Title: Short-chain dehydrogenase (PP_3926) in Pseudomonas putida [Q88G00]

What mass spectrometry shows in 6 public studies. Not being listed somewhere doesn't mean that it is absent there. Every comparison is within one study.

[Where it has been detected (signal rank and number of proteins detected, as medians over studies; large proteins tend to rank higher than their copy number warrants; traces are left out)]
  cultured cells	no. 1400 of 2600 (5 studies, 1100 to 2300)

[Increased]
  24 h vs 8 h in tubes, in Pseudomonas putida KT2440 engineered strain 2595: 1.9-fold (n=3)

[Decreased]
  p-coumarate added to D-alanine and L-malate vs D-alanine and L-malate alone, in engineered Pseudomonas putida KT2440 strain grown in M9 minimal medium: 1.7-fold (n=3)